Sus scrofa Triosephosphate isomerase (A0A8D2AG97)

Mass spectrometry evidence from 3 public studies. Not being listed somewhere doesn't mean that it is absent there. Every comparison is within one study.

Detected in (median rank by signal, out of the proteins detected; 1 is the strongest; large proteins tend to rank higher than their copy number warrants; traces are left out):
• vocal fold: no. 48 of 1600 (1 study)
• heart: no. 62 of 1400 (1 study)
• small intestine submucosa: no. 220 of 1300 (1 study)

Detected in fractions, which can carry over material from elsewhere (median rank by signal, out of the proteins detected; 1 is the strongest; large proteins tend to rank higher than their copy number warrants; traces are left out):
• oviductal fluid, extracellular vesicles: no. 35 of 180 (1 study)